# ALDOB (Fructose-bisphosphate aldolase B), Homo sapiens

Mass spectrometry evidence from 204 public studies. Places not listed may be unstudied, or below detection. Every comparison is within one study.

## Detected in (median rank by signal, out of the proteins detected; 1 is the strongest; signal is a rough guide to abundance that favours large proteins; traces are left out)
- primary hepatocytes: rank 8 of 4900 (3 studies, 7 to 21)
- jejunal enterocytes: rank 10 of 6200 (1 study)
- hepatocytes: rank 8 of 3500 (7 studies, 2 to 22)
- liver: rank 11 of 4700 (21 studies, middle half 7 to 15)
- kidney: rank 8 of 2700 (10 studies, middle half 6 to 14)
- hepatocyte spheroids: rank 10 of 3200 (3 studies, 3 to 13)
- jejunal mucosa: rank 21 of 6400 (1 study)
- kidney cortex: rank 18 of 4600 (2 studies, 2 to 34)
- ileum: rank 16 of 3500 (1 study)
- liver spheroids: rank 16 of 3700 (2 studies, 11 to 22)
- terminal ileum: rank 13 of 1500 (1 study)
- small intestine epithelium: rank 11 of 890 (1 study)
- kidney tubulointerstitium: rank 34 of 6800 (1 study)
- ileal surface epithelium: rank 14 of 1100 (1 study)
- kidney tubules: rank 39 of 5000 (1 study)
- bile: rank 26 of 2000 (2 studies, 24 to 27)
- tubulointerstitium: rank 32 of 1300 (1 study)
- liver microtissues: rank 34 of 1300 (1 study)
- intestinal organoid monolayers (Homo sapiens with microbial community): rank 83 of 6300 (1 study)
- duodenum: rank 64 of 1300 (2 studies, 33 to 94)
- metastatic pancreatic ductal adenocarcinoma tumor: rank 150 of 7000 (1 study)
- pancreatic duct-like organoids: rank 150 of 4200 (1 study)
- HepaRG cells: rank 120 of 2200 (3 studies, 100 to 220)
- liver metastasis: rank 220 of 7000 (1 study)
- intestine: rank 140 of 2400 (2 studies, 46 to 230)
- 3D intestinal model (Homo sapiens with Entamoeba histolytica): rank 110 of 1200 (1 study)
- glomeruli: rank 98 of 790 (5 studies, 75 to 530)
- jejunum: rank 47 of 160 (1 study)
- blood: rank 110 of 950 (1 study)
- glomerulus: rank 160 of 1600 (6 studies, 29 to 250)
- urine: rank 200 of 990 (12 studies, middle half 150 to 250)
- thrombus: rank 310 of 2300 (1 study)
- coronary artery: rank 200 of 880 (1 study)
- surgical drain fluid: rank 310 of 1700 (1 study)
- 3D intestinal model: rank 270 of 1100 (1 study)
- choroid plexus organoids: rank 860 of 6300 (1 study)
- prostate tumor xenograft: rank 470 of 1500 (1 study)
- blood plasma: rank 290 of 520 (15 studies, middle half 240 to 360)
- blood serum: rank 300 of 500 (6 studies, 210 to 390)
- visceral adipose tissue: rank 710 of 2500 (1 study)
- pancreatic stellate cells: rank 1000 of 4200 (1 study)
- feces: rank 390 of 610 (1 study)
- Caco-2 cells: rank 1000 of 3900 (2 studies, 860 to 1100)
- liver sinusoidal endothelial cells: rank 1400 of 6800 (1 study)
- bile duct: rank 920 of 2800 (2 studies, 450 to 1400)
- decidua: rank 770 of 1900 (1 study)
- pancreatic β-like cell spheroids: rank 900 of 2400 (1 study)
- olfactory mucosa: rank 1100 of 3300 (1 study)
- esophagus: rank 1300 of 4700 (2 studies, 390 to 2200)
- proximal colon: rank 760 of 1600 (1 study)
- diffuse intrinsic pontine glioma cells: rank 1000 of 2600 (1 study)
- colon: rank 1400 of 4800 (3 studies, 1100 to 3400)
- exocrine pancreas: rank 1600 of 5800 (2 studies, 1300 to 1800)
- transplanted colon organoids: rank 1500 of 4700 (1 study)
- drain fluid: rank 1000 of 1500 (1 study)
- myocardium: rank 1500 of 2800 (1 study)
- umbilical cord blood: rank 1400 of 2200 (1 study)
- rectal cancer: rank 1900 of 4000 (1 study)
- pancreatic tumor: rank 2800 of 8200 (2 studies, 2000 to 3500)
- femoral artery: rank 1900 of 3600 (1 study)
- CD4+CCR6+ T cells: rank 2200 of 5000 (1 study)
- mitral valve: rank 1800 of 3000 (1 study)
- pancreas: rank 2800 of 6300 (2 studies, 1400 to 4100)
- exocrine pancreas parenchyma: rank 2800 of 5900 (1 study)
- Calu-3 cells (Homo sapiens with Severe acute respiratory syndrome coronavirus 2): rank 3100 of 7400 (1 study)
- hCMEC/D3 cells: rank 2100 of 3200 (1 study)
- colorectal tumor: rank 3000 of 6100 (3 studies, 2500 to 3000)
- enteroids: rank 3100 of 6300 (1 study)
- hippocampus: rank 2600 of 4100 (1 study)
- pancreatic neuroendocrine neoplasm: rank 3500 of 7000 (1 study)
- pancreatic stroma: rank 3300 of 5300 (1 study)
- pancreatic islets: rank 3300 of 5200 (2 studies, 2300 to 4300)
- iPSC-derived cardiomyocytes: rank 3500 of 6100 (2 studies, 2900 to 4200)
- renal proximal tubular epithelial cells: rank 3700 of 6400 (1 study)
- gingival fibroblasts (Homo sapiens with Human alphaherpesvirus 1): rank 3400 of 5200 (1 study)
- renal proximal tubular epithelial cells (Homo sapiens with BK polyomavirus): rank 3700 of 6400 (1 study)
- skeletal muscle: rank 3400 of 5100 (1 study)
- HaCaT cells (Homo sapiens with Human alphaherpesvirus 1): rank 4000 of 6600 (1 study)
- foreskin fibroblasts: rank 4700 of 9000 (1 study)
- thoracic aorta: rank 4100 of 6800 (1 study)
- HaCaT cells: rank 4100 of 6600 (1 study)
- cardiac organoids: rank 4200 of 6600 (1 study)
- fibroblasts: rank 4300 of 6800 (1 study)
- embryoid bodies: rank 5100 of 8900 (1 study)
- colon organoids: rank 4900 of 7400 (1 study)
- embryonic stem cells: rank 6100 of 9000 (1 study)

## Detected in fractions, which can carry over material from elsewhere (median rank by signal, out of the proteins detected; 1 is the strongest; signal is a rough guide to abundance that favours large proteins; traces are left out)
- primary hepatocytes, culture medium: rank 6 of 870 (1 study)
- liver, S9 fraction: rank 7 of 850 (1 study)
- liver, RIPA-soluble fraction: rank 19 of 2200 (1 study)
- liver, microsomes: rank 26 of 3800 (1 study)
- glomerulus, cellular fraction: rank 24 of 2300 (1 study)
- liver, low-speed pellet: rank 42 of 3600 (1 study)
- liver, RIPA-insoluble fraction: rank 53 of 1600 (1 study)
- blood, depleted of abundant proteins: rank 47 of 710 (1 study)
- kidney tubulointerstitium, cellular fraction: rank 79 of 2000 (1 study)
- MRC-5 cells, extracellular vesicles: rank 57 of 830 (1 study)
- middle frontal gyrus, membranes: rank 84 of 1700 (1 study)
- liver, mitochondria: rank 56 of 480 (1 study)
- urine, extracellular vesicles: rank 95 of 1000 (12 studies, middle half 68 to 180)
- HepaRG cells, culture medium: rank 48 of 260 (1 study)
- kidney tubulointerstitium, extracellular matrix-enriched fraction: rank 130 of 1500 (1 study)
- glomerulus, extracellular matrix-enriched fraction: rank 130 of 1100 (1 study)
- blood serum, depleted of abundant proteins: rank 220 of 960 (2 studies, 190 to 240)
- blood plasma, depleted of abundant proteins: rank 350 of 1600 (7 studies, 110 to 500)
- amniotic fluid, extracellular vesicles: rank 750 of 4100 (2 studies, 560 to 950)
- Man-13 embryonic stem cells, culture medium: rank 620 of 2300 (1 study)

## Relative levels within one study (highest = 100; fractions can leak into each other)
- foreskin fibroblasts 100, embryonic stem cells 46, embryoid bodies 43
- foreskin fibroblasts 100, embryonic stem cells 44, embryoid bodies 36
- COG-LL-394h cells 100, COG-LL-355h cells 38, Kasumi-10 cells 28, COG-LL-402h cells 27, down to SEM cells 6
- terminal ileum 100, proximal colon 1, distal colon 1

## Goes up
- Entamoeba histolytica infection vs uninfected — 3D intestinal tissue model of human colon — 3.8× (n=3)
- Crohn's disease affected area vs control — ascending colon biopsies from pediatric patients — 7.3× (n=32)
- ulcerative colitis affected area vs control — ascending colon biopsies from pediatric patients — 11× (n=30)
- Crohn's disease affected area vs non-affected area — ascending colon biopsies from pediatric patients — 6.9× (n=32)
- biliary atresia vs healthy controls — blood plasma of infants — 3.3× (n=9)
- subarachnoid hemorrhage vs control — cerebrospinal fluid from human patients — 2.8× (n=4)
- colorectal cancer tumor vs adjacent normal tissue — colon tissue from colorectal cancer patients — 4× (n=45)
- Barrett's esophagus vs normal esophagus — esophageal biopsies from humans — 8.1× (n=5)
- hydrogen peroxide (2 h, lysed 24 h later) vs untreated — proliferative early-passage human IMR90 lung fibroblasts — 1.5× (n=3)
- day 2 vs day 0 of neuronal differentiation — H9 human embryonic stem cells differentiating into induced neurons by NGN2 induction — 1.4× (n=2)
- day 4 vs day 0 of neuronal differentiation — H9 human embryonic stem cells differentiating into induced neurons by NGN2 induction — 8.1× (n=2)
- day 6 vs day 0 of neuronal differentiation — H9 human embryonic stem cells differentiating into induced neurons by NGN2 induction — 9.8× (n=2)
- day 10 vs day 0 of neuronal differentiation — H9 human embryonic stem cells differentiating into induced neurons by NGN2 induction — 43× (n=2); this study has 2 more such comparisons
- day 14 of neuronal induction vs undifferentiated iPSCs — human iPSC-derived cells carrying doxycycline-inducible NGN2, cultured feeder-free — quantified only in Day 14 neurons (n=3)
- pro-fibrotic conditions (no bFGF, higher seeding density) vs control (bFGF) — decellularized extracellular matrix deposited by iPSC-derived cardiac fibroblasts — 2.4× (n=3)
- basal-out suspension culture vs Matrigel culture, both in differentiation medium for 6 days — human jejunal enteroids derived from adult stem cells — 24× (n=4)
- apical-out suspension culture vs Matrigel culture, both in differentiation medium for 6 days — human jejunal enteroids derived from adult stem cells — 170× (n=4)
- hepatocellular carcinoma vs intrahepatic cholangiocarcinoma on normal liver — fresh-frozen tumour tissue from patients with liver or bile duct cancers — 12× (n=6)
- day 59 duct-like organoids vs day 13 pancreatic progenitors — pancreatic cells differentiated in vitro from human embryonic stem cell line HUES8 — 8.9× (n=3)
- day 8 vs day 0 of neuronal induction, 2D culture — human ReNcell neural stem cells differentiated into neurons — 3.9× (n=2)
- day 18 vs day 0 of neuronal induction, 2D culture — human ReNcell neural stem cells differentiated into neurons — 5.3× (n=2)
- day 18 vs day 0 of neuronal induction, 3D culture — human ReNcell neural stem cells differentiated into neurons — 5.9× (n=2)
- M1 polarisation (IFN-γ and LPS) vs unpolarised M0 — serum-free conditioned medium from PMA-differentiated human THP-1 macrophages — 1.9× (n=3)

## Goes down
- term vs second trimester gestation — extracellular vesicles isolated from human amniotic fluid — 4.2× (n=6)
- activated platelet-rich plasma vs platelet-poor plasma — blood plasma fractions of elderly patients after depletion of abundant proteins — 1.5× (n=32)
- 78 weeks of antiviral treatment vs baseline — serum of patients with chronic hepatitis B — 1.9× (n=103)
- alpha variant SARS-CoV-2 (3 days) vs not infected — human Calu-3 lung adenocarcinoma cells — 1.5× (n=3)
- ancestral SARS-CoV-2 (7 days) vs UV-inactivated ancestral virus — human Calu-3 lung adenocarcinoma cells — 1.5× (n=3)
- ancestral SARS-CoV-2 (7 days) vs not infected — human Calu-3 lung adenocarcinoma cells — 1.6× (n=3)
- alpha variant SARS-CoV-2 (7 days) vs not infected — human Calu-3 lung adenocarcinoma cells — 1.6× (n=3)
- HSV-1 infection 72 h vs 0 h — human gingival fibroblasts cultured in vitro — 2.8× (n=3)
- 10 µM tebufenpyrad (24 h) vs DMSO solvent control — culture medium of differentiated human HepaRG cells — 1.7× (n=3)
- middle-dose deoxynivalenol vs DMSO vehicle — differentiated human HepaRG hepatocyte-like cells — 2.4× (n=4)
- high-dose deoxynivalenol vs DMSO vehicle — differentiated human HepaRG hepatocyte-like cells — 5.6× (n=4)
- serum-free substitute vs fetal bovine serum at seeding, 1 week culture — 3D spheroids of primary human hepatocytes — 2.2× (n=4)
- ulcer edge vs paired non-involved tissue — ileal biopsies from patients with Crohn's disease — 1.6× (n=8)
- Inflachromene (5 days) vs untreated — proliferative early-passage human IMR90 lung fibroblasts — 5.5× (n=3)
- 1000 nM PTN vs untreated — human iPSC-derived microglia-like cells — 2× (n=4)
- chromophobe renal cell carcinoma tumour vs adjacent healthy kidney tissue — adjacent non-tumour kidney tissue from patients with chromophobe renal cell carcinoma — 720× (n=10)
- diabetic kidney disease vs non-diseased kidney — formalin-fixed paraffin-embedded kidney explant tissue from humans — 1.7× (n=5)
- hepatocellular carcinoma tumor vs adjacent non-tumor tissue — liver tissue from patients with hepatocellular carcinoma — 4.7× (n=124)
- lymphocyte-rich hepatocellular carcinoma vs adjacent normal tissue — formalin-fixed paraffin-embedded liver tissue from patients with hepatocellular carcinoma — 3.2× (n=13)
- hepatocellular carcinoma tumor vs adjacent non-tumorous liver — immune cell-depleted cell pellets (tumor, hepatocyte and stromal cells) from liver tissue of patients with hepatocellular carcinoma — 4.8× (n=29)
- severe alcohol-related hepatitis vs healthy liver — RIPA-soluble protein fraction of human liver tissue — 3.2× (n=11)
- alcohol-related cirrhosis vs healthy liver — RIPA-soluble protein fraction of human liver tissue — 1.7× (n=11)
- severe alcohol-related hepatitis vs alcohol-related cirrhosis — RIPA-soluble protein fraction of human liver tissue — 1.9× (n=12)
- severe alcohol-related hepatitis vs healthy liver — RIPA-insoluble protein fraction of human liver tissue — 2.6× (n=11)
- severe alcohol-related hepatitis vs alcohol-related cirrhosis — RIPA-insoluble protein fraction of human liver tissue — 2× (n=11)
- squamous cell carcinoma vs adenocarcinoma — early-stage non-small cell lung cancer tumours — 1.4× (n=32)
- pancreatoblastoma vs acinar cell carcinoma — formalin-fixed paraffin-embedded pancreas tissue from people — 110× (n=10)
- CKD stage 5 vs healthy controls — urine of adult people — 6.5× (n=6)
- CKD stage 5 vs CKD stage 1 — urine of adult people — 6.9× (n=9)
- recipients 4 weeks after transplantation vs donors before transplantation — urine of people in living kidney transplantation — 1.7× (n=23)

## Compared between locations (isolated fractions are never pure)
- foreskin fibroblasts vs H9 embryonic stem cells — Homo sapiens — 2.2× higher (n=3)
- foreskin fibroblasts vs HS980 embryonic stem cells — Homo sapiens — 2.2× higher (n=3)
- hepatic stellate cells vs hepatocytes — Homo sapiens — 1300× lower (n=3)
- liver sinusoidal endothelial cells vs hepatocytes — Homo sapiens — 250× lower (n=3)
- islets vs exocrine tissue, non-pregnant — Homo sapiens — 3.4× lower (n=6)